Inter-alpha-trypsin inhibitor heavy chain H3 (Itih3) in Mus musculus

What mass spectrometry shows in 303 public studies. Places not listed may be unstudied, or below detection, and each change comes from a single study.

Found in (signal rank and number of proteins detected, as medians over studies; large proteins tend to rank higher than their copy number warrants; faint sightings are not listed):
- synovial fluid; no. 40 of 2000 (1 study)
- ascites; no. 48 of 1500 (2 studies, 42 to 55)
- cecal submucosal edema; no. 80 of 2100 (1 study)
- blood plasma (Mus musculus with Candida albicans); no. 44 of 450 (1 study)
- calvaria; no. 160 of 4600 (1 study)
- efferent mesenteric lymph; no. 54 of 350 (1 study)
- afferent mesenteric lymph; no. 56 of 330 (1 study)
- blood serum; no. 61 of 350 (7 studies, 27 to 93)
- blood plasma; no. 79 of 440 (19 studies, middle half 63 to 99)
- peripheral nerve; no. 370 of 2900 (1 study)
- urine; no. 260 of 1300 (2 studies, 55 to 460)
- skeletal muscle endothelial cells; no. 200 of 810 (1 study)
- peritoneal fluid; no. 99 of 160 (1 study)
- cerebrospinal fluid; no. 260 of 900 (8 studies, middle half 180 to 310)
- sciatic nerve; no. 680 of 5500 (6 studies, 260 to 2100)
- pelvis; no. 800 of 6100 (1 study)
- gonadal adipose tissue; no. 830 of 6400 (1 study)
- hypothalamus; no. 680 of 3900 (9 studies, middle half 650 to 840)
- forearm bone; no. 910 of 6400 (1 study)
- bronchoalveolar lavage fluid; no. 510 of 1900 (2 studies, 230 to 790)
- heart infarct border zone; no. 650 of 2900 (1 study)
- feces (microbial community with Mus musculus); no. 340 of 750 (1 study)
- cancer-associated fibroblasts; no. 950 of 5500 (1 study)
- rectus femoris muscle; no. 690 of 2700 (1 study)
- abscess interface (Mus musculus with Staphylococcus aureus); no. 640 of 2200 (1 study)
- large intestine; no. 1200 of 7300 (1 study)
- lung endothelial cells; no. 420 of 900 (1 study)
- kidney abscess (Mus musculus with Staphylococcus aureus); no. 670 of 2100 (1 study)
- heart endothelial cells; no. 420 of 820 (1 study)
- kidney cortex; no. 630 of 1800 (1 study)
- thalamus; no. 1500 of 8800 (1 study)
- diaphragm; no. 1300 of 6100 (1 study)
- femur; no. 990 of 3700 (2 studies, 720 to 1300)
- aortic arch; no. 690 of 1700 (1 study)
- neuroblastoma tumor; no. 1600 of 8200 (2 studies, 1100 to 2000)
- midbrain; no. 1200 of 5100 (1 study)
- tendon; no. 980 of 3000 (2 studies, 320 to 1600)
- lung; no. 1400 of 5800 (13 studies, middle half 750 to 3100)
- pancreatic islets; no. 1600 of 7200 (2 studies, 940 to 2300)
- pulmonary artery smooth muscle cells; no. 900 of 2200 (1 study)
- skin; no. 1000 of 2600 (4 studies, 230 to 1800)
- cerebral microvessels; no. 940 of 2300 (1 study)
- colon; no. 1500 of 5500 (6 studies, 350 to 6200)
- epididymal white adipose tissue; no. 1500 of 5500 (4 studies, 620 to 2000)
- cornea; no. 680 of 1100 (1 study)
- heart left ventricle; no. 1500 of 5000 (3 studies, 1000 to 1700)
- thoracic aorta; no. 1900 of 7900 (1 study)
- cortical thymic epithelial cells; no. 1100 of 2900 (1 study)
- adipose tissue; no. 1800 of 6500 (1 study)
- subcutaneous white adipose tissue; no. 1700 of 6100 (3 studies, 620 to 1800)
- spinal cord; no. 1300 of 3300 (5 studies, 970 to 1900)
- dorsal root ganglion; no. 2000 of 7900 (3 studies, 2000 to 2500)
- forepaw; no. 1400 of 3500 (1 study)
- back skin; no. 1400 of 3600 (1 study)
- muscle; no. 1400 of 3500 (2 studies, 1300 to 1500)
- skeletal muscle; no. 1400 of 3600 (13 studies, middle half 1400 to 1900)
- kidney (Mus musculus with Mouse kidney parvovirus); no. 1100 of 2100 (1 study)
- subcutaneous adipose tissue; no. 2000 of 6200 (2 studies, 1500 to 2500)
- left atrium; no. 1900 of 5300 (2 studies, 1100 to 2600)
- soleus muscle; no. 1800 of 4500 (6 studies, 850 to 2400)
- ventral tegmental area; no. 1600 of 3200 (1 study)
- right atrium; no. 2100 of 5500 (2 studies, 1300 to 2800)
- visceral adipose tissue; no. 2200 of 6300 (2 studies, 2100 to 2400)
- small intestine; no. 2200 of 6000 (2 studies, 1600 to 2700)
- cecal contents (microbial community with Mus musculus); no. 1200 of 1800 (1 study)
- stomach; no. 2500 of 7700 (3 studies, 1600 to 3900)
- cerebellum; no. 2400 of 6300 (6 studies, 2000 to 4200)
- tibialis anterior muscle; no. 1400 of 2300 (2 studies, 1100 to 1800)
- ear dermis; no. 1400 of 2000 (1 study)
- bone marrow; no. 2700 of 7600 (2 studies, 1200 to 4200)
- aorta; no. 2000 of 4200 (2 studies, 980 to 3100)
- left ventricle; no. 2200 of 4900 (4 studies, 1400 to 2900)
- brown adipose tissue; no. 2200 of 4700 (7 studies, 950 to 3700)
- gastrocnemius muscle; no. 1900 of 3400 (5 studies, 1100 to 2600)
- brain; no. 2500 of 6000 (25 studies, middle half 2200 to 2800)
- heart; no. 2100 of 4100 (23 studies, middle half 1400 to 2500)
- quadriceps muscle; no. 2100 of 4200 (2 studies, 1900 to 2400)
- striatum; no. 2700 of 6500 (5 studies, 1500 to 3100)
- ileum; no. 2100 of 3800 (2 studies, 920 to 3200)
- paw skin; no. 2800 of 6900 (2 studies, 2400 to 3200)
- kidney; no. 2700 of 5900 (14 studies, middle half 2100 to 3300)
- saliva; no. 1800 of 2700 (1 study)
- right ventricle; no. 2400 of 5000 (2 studies, 2000 to 2900)
- spleen; no. 2800 of 6600 (5 studies, 2200 to 5700)
- jejunum; no. 3100 of 7600 (2 studies, 1500 to 4700)
- testis; no. 3200 of 7800 (4 studies, 2600 to 5400)
- mammary xenograft tumor (Homo sapiens with Mus musculus); no. 3300 of 8100 (1 study)
- lung tumor; no. 2400 of 4400 (1 study)
- liver; no. 2700 of 5400 (53 studies, middle half 1900 to 3200)
- proximal colon; no. 3100 of 5900 (1 study)
- hippocampus; no. 3300 of 6600 (11 studies, middle half 2900 to 3700)
- alveolar macrophages; no. 2600 of 4000 (1 study)
- pancreas; no. 3800 of 7900 (1 study)
- ovary; no. 3600 of 6900 (2 studies, 3500 to 3700)
- cortex; no. 3600 of 6700 (1 study)
- intestine; no. 3900 of 7800 (2 studies, 3200 to 4700)
- hepatocytes; no. 3900 of 7100 (2 studies, 3600 to 4100)
- distal colon; no. 3700 of 6000 (1 study)
- cerebral cortex; no. 4000 of 6800 (5 studies, 1900 to 4700)
- cardiomyocytes; no. 3700 of 5500 (1 study)
- nucleus accumbens; no. 3700 of 5400 (1 study)
- hippocampal graft (Homo sapiens with Mus musculus); no. 4500 of 7600 (1 study)

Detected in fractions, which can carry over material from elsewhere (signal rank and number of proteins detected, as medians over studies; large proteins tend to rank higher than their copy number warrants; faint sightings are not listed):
- bone marrow neutrophils, neutrophil extracellular traps (Mus musculus with SFTS virus); no. 74 of 4200 (1 study)
- tail tendon, soluble fraction; no. 87 of 2600 (1 study)
- blood plasma, extracellular vesicles; no. 68 of 1200 (2 studies, 19 to 120)
- blood serum, glycoprotein enrichment; no. 64 of 600 (1 study)
- tail tendon, high salt/SDS extract; no. 100 of 1100 (1 study)
- cerebrospinal fluid, depleted of abundant proteins; no. 46 of 220 (1 study)
- blood serum, depleted of abundant proteins; no. 87 of 740 (5 studies, 55 to 520)
- blood plasma, depleted of abundant proteins; no. 44 of 180 (1 study)
- blood plasma, extracellular vesicles (Mus musculus with Homo sapiens with Plasmodium vivax); no. 58 of 250 (1 study)
- blood serum, HDL; no. 120 of 610 (1 study)
- pancreas, extracellular matrix-enriched fraction; no. 290 of 1200 (1 study)
- heart left ventricle, soluble fraction; no. 1100 of 3800 (1 study)

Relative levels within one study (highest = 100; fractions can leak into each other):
- left atrium 100, right atrium 77, left ventricle 32, right ventricle 22
- brain 100, liver 62, kidney 41
- cerebellum 100, hippocampus 53, cerebral cortex 37
- subcutaneous white adipose tissue 100, gonadal adipose tissue 53, heart 46, kidney 45, down to spleen 17
- tectum 100, striatum 80, septum 65, cerebellum 34, down to frontal cortex 18

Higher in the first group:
- day 15 vs day 13, in amniotic fluid of mouse fetuses: 7x (n=3)
- day 17 vs day 11, in amniotic fluid of mouse fetuses: 9.7x (n=3)
- high-fat diet vs normal chow diet, in aorta arch of adult male Ldlr-/- mice: 2.5x (n=5)
- high-fat diet vs regular chow diet, 3 months, in aorta of Ldlr-deficient mice: 2.5x (n=4)
- high-fat diet vs regular chow diet, 6 months, in aorta of Ldlr-deficient mice: 6.7x (n=4)
- MYCi361 vs untreated, both activated, in primary B cells from mouse lymph nodes: 1.8x (n=3)
- anti-CD40 (40 h) vs naive, in B cells purified from lymph nodes of adult C57BL/6 mice: 1.7x (n=3)
- Stab2 knockout vs wild type, in blood plasma of mice: 1.7x (n=5)
- Candida albicans infection vs naive, in wild-type mice, in blood plasma of C57BL/6J wild-type mice: 9.3x (n=6)
- Candida albicans infection vs naive, in TCRα-deficient mice, in blood plasma of TCRα-deficient mice: 3.8x (n=6)
- yeast infection (72 h) vs naive, in wild-type mice, in blood plasma of 8-week-old C57BL/6J wild-type mice: 9.3x (n=6)
- yeast infection (72 h) vs naive, in TCRα-knockout mice, in blood plasma of 8-week-old TCRα-knockout mice: 3.9x (n=6)
- 5 days after Trypanosoma brucei brucei infection vs before infection, in haptoglobin-knockout mice, in blood plasma of haptoglobin-knockout mice: 2.8x (n=4)
- 12 days after Trypanosoma brucei brucei infection vs before infection, in control Black mice, in blood plasma of C57BL/6 (Black) mice: 2.4x (n=3)
- 12 days after Trypanosoma brucei brucei infection vs before infection, in haptoglobin-knockout mice, in blood plasma of haptoglobin-knockout mice: 1.9x (n=3)
- 3 Gy X-ray vs 0 Gy, 1 day after irradiation, in serum of mice: 1.8x (n=4)
- malaria-associated ARDS at 7 days post-infection vs uninfected control, in serum of adult male DBA/2 mice: 4.4x (n=4)
- malaria-associated ARDS at 9 days post-infection vs uninfected control, in serum of adult male DBA/2 mice: 5x (n=4)
- malaria-associated ARDS at 7 days post-infection vs uninfected control, in DTT/ACN-treated serum of adult male DBA/2 mice: 4.6x (n=4)
- malaria-associated ARDS at 9 days post-infection vs uninfected control, in DTT/ACN-treated serum of adult male DBA/2 mice: 3.8x (n=4); this study has 2 more such comparisons
- adenine-induced chronic kidney disease vs control diet, both vehicle-treated, in blood serum of adult male C57BL/6JCrl mice: 2.8x (n=5)
- H. pylori gavage (4 weeks) vs water gavage, in serum of mice: 1.8x (n=6)
- adenine-induced chronic kidney disease vs control diet, both vehicle-treated, in tibial bone marrow of adult male C57BL/6JCrl mice: 4x (n=5)
- 4 weeks vs 1 week of age, in brain of C57BL/6J mice: 2.1x (n=9)
- LPS (48 h) vs unchallenged, wild type mice, in bronchoalveolar lavage fluid of mice: 3.4x
- LPS (48 h) vs unchallenged, mannose receptor knockout mice, in bronchoalveolar lavage fluid of mice: 2.9x
- lysolecithin lesion at 7 dpi vs no injection, in corpus callosum of mice: 4.2x (n=4)
- lysolecithin lesion at 14 dpi vs no injection, in corpus callosum of mice: 2x (n=5)
- adenine-induced chronic kidney disease vs control diet, both vehicle-treated, in tibial cortical bone of adult male C57BL/6JCrl mice with bone marrow removed: 2x (n=5)
- treated vs untreated, in distal colon of mice: 4.5x (n=8)
- aged (24 months) vs young (2 months), in decellularized extracellular matrix of heart tissue from mice: 1.6x (n=3)
- transverse aortic constriction (7 days) vs sham surgery (7 days), in heart tissue of adult mice: 1.5x (n=4)
- unilateral ureteral obstruction vs sham operation, in kidney of adult mice: 27x (n=5)
- sepsis-associated acute kidney injury vs sepsis without kidney injury, both 24 h after LPS, in kidney of adult male C57BL/6 mice: 2.6x (n=6)
- ischemia-reperfusion injury vs sham, both on control diet, in kidney of male mice: 3.1x (n=3)
- ischemia-reperfusion injury vs sham, both on methionine-deprived diet, in kidney of male mice: 2.9x (n=3)
- high-fat diet, L-NAME and chronic hypoxia vs standard chow diet, in left ventricle of adult mice: 2.9x (n=5)
- chronic hypoxia added to high-fat diet and L-NAME vs high-fat diet and L-NAME alone, in left ventricle of adult mice: 2x (n=5)
- DEN-induced tumor vs saline-treated liver, in mitochondria isolated from liver of adult C3H/HeJ mice: 3.2x (n=8)
- DEN-induced tumor vs nontumor tissue of DEN-treated mice, in mitochondria isolated from liver of adult C3H/HeJ mice: 1.7x (n=9)
- Apc/Smad4 intestinal cancer cachexia vs wild-type littermates, females, in liver of C57BL/6N-background mice: 1.4x (n=2)
- Apc/Smad4 intestinal cancer cachexia vs wild-type littermates, males, in liver of C57BL/6N-background mice: 1.6x (n=2)
- SEKI melanoma xenograft cachexia vs tumour-free controls, females, in liver of BALB/c nude mice: 2.1x (n=2)
- SEKI melanoma xenograft cachexia vs tumour-free controls, males, in liver of BALB/c nude mice: 2x (n=2)
- hepatocyte Tsc1 knockout with RagA GTP vs wild type, in livers of adult female mice after 24 h fasting: 1.7x (n=4)
- advanced NASH (fibrotic) vs normal, in liver of mice: 1.9x (n=8)
- hepatocyte-specific Atg7 knockout vs control, in cytoplasmic fraction of livers from 3-month-old C57BL/6 mice: 4.9x
- hepatocyte Atg7 knockout with p62 S351A vs control, in cytoplasmic fraction of livers from 3-month-old C57BL/6 mice: 4.1x
- hepatocyte Atg7 knockout with p62 T352A vs control, in cytoplasmic fraction of livers from 3-month-old C57BL/6 mice: 3.1x
- C26 tumour-bearing cachexia vs PBS control, both vehicle-treated, in liver of adult male CD2F1 mice: 7.6x (n=4)
- H5N1 NS1 mutant (4 d) vs mock, in lungs of 22-week-old C57BL/6J mice: 9.9x (n=3)
- H5N1 NS1 mutant (7 d) vs mock, in lungs of 22-week-old C57BL/6J mice: 13x (n=3)
- old (24 months) vs young (3 months), in whole lung of C57BL/6 mice: quantified only in old (n=4)
- bleomycin (21 days) vs PBS, in wild type, in lung of adult C57BL/6J mice: 1.6x (n=3)
- Bothrops jararaca venom (24 h) vs saline, in lung of mice: 2.7x (n=6)
- cerulein-induced acute pancreatitis vs sham, in pancreas of mice: 4.4x (n=6)
- treated vs untreated, in proximal colon of mice: 3.9x (n=8)
- Pkp2 conditional knockout vs control, in right ventricle of mice: 1.4x (n=5)
- old (20 months) vs young (3 months), in right ventricle of male C57BL/6J mice: 2.7x (n=5)
- high-fat diet, L-NAME and chronic hypoxia vs standard chow diet, in right ventricle of adult mice: 3.5x (n=4)
- chronic hypoxia vs standard chow diet (normoxia), in right ventricle of adult mice: 1.8x (n=4)
- chronic hypoxia added to high-fat diet and L-NAME vs high-fat diet and L-NAME alone, in right ventricle of adult mice: 1.9x (n=5)
- skin incision vs sham, in skin of mice: 3.2x (n=3)
- imiquimod with vehicle gel vs vehicle gel only, in back skin of adult mice: 1.7x (n=6)
- smooth muscle-specific LRP1 knockout vs wild type, in superior mesenteric artery of 14-week-old mice: 33x (n=4)
- human aromatase overexpression (AROM+) vs wild type, in testis of 11-month-old male mice: 2.4x (n=3)
- NHWD870 (4 mg/kg, 3 weeks) vs untreated, in testis of six-week-old male C57 mice: 1.7x (n=3)
- proximal tubule megalin deletion vs Cre-negative control, before cardiac arrest and CPR, in 24 h urine collections from adult LRP2(fl/fl);apoE-Cre mice: 9.5x (n=2)
- old (20 months) vs young (3 months), in ventricular septum of male C57BL/6J mice: 2.3x (n=5)

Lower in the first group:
- LPS and IL-4 (24 h) vs naive, in CD19+ B cells sorted from lymph nodes of adult C57BL/6 mice: 3x (n=3)
- anti-CD40 + IL-4 (40 h) vs naive, in B cells purified from lymph nodes of adult C57BL/6 mice: 3x (n=3)
- anti-IgM (40 h) vs naive, in B cells purified from lymph nodes of adult C57BL/6 mice: 5.3x (n=3)
- anti-IgM + anti-CD40 (40 h) vs naive, in B cells purified from lymph nodes of adult C57BL/6 mice: 5.4x (n=3)
- anti-IgM + anti-CD40 + IL-4 (40 h) vs naive, in B cells purified from lymph nodes of adult C57BL/6 mice: 7.2x (n=3)
- anti-IgM + IL-4 (40 h) vs naive, in B cells purified from lymph nodes of adult C57BL/6 mice: 7.4x (n=3)
- DSS colitis day 38 vs healthy, in decellularized extracellular matrix of colon from mice: 2x (n=5)
- Hpb infection (day 14) vs naive, in mast cell ST2 cKO mice, in duodenum of adult MCPT5Cre x ST2f/f mast cell ST2 conditional knockout mice: 2.2x (n=4)
- 4 weeks high-fat diet then 4 weeks chow vs 8 weeks regular chow, in epididymal visceral white adipose tissue of mice: 43x (n=5)
- Coxiella burnetii infection vs uninfected, in extracellular vesicles from J774 mouse macrophage cultures: 1.6x
- 4 weeks vs 1 week of age, in kidney of C57BL/6J mice: 5.3x (n=10)
- 4 weeks vs 1 week of age, in liver of C57BL/6J mice: 3.6x (n=10)
- 24 h 2D culture of primary hepatocytes vs whole liver, in primary hepatocytes isolated from liver of adult male C57BL/6NTac mice and 2D-cultured vs liver of adult male C57BL/6NTac mice: quantified only in Liver (n=8)
- zileuton vs vehicle gel, both with imiquimod, in back skin of adult mice: 1.6x (n=6)
- cold (5 °C) vs thermoneutral (30 °C), 3 weeks, in subcutaneous white adipose tissue of male C57BL/6J mice: 1.6x (n=5)
- oim/oim vs wild type, C57BL/6J background, in tail tendon of 18-week-old female C57BL/6J mice, high-salt and SDS extract fraction: 11x (n=3)

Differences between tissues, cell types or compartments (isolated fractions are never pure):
- cerebellum vs frontal cortex, in Mus musculus: 1.9x higher (n=8)
- kidney vs brain, in Mus musculus: 2.5x lower (n=2)
- kidney vs brain, in Mus musculus: 1.6x lower (n=2)
- left atrium vs left ventricle, in heart tissue of mice: 2.6x higher (n=3)
- liver vs brain, in Mus musculus: 1.6x lower (n=2)
- liver vs brain, in Mus musculus: 1.3x lower (n=2)
- lung vs liver, ZT7, in Mus musculus nuclear extract: 3.2x higher (n=3)
- right atrium vs right ventricle, in heart tissue of mice: 2.6x higher (n=3)
- tendon vs central muscle, in soleus muscle of mice, dissected into parts: 2x higher (n=4)
- tendon vs muscle-tendon junction, in soleus muscle of mice, dissected into parts: 2.6x higher (n=4)